## CTTN, SH3 domain-containing protein, Felis catus

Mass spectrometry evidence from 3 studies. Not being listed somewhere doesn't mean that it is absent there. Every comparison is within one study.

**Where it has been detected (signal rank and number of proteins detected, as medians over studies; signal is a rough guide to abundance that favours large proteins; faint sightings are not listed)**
renal medulla | rank 430 of 2400 (1 study)
renal cortex | rank 570 of 2600 (1 study)
connective tissue | rank 600 of 1800 (1 study)
brain | rank 560 of 1300 (1 study)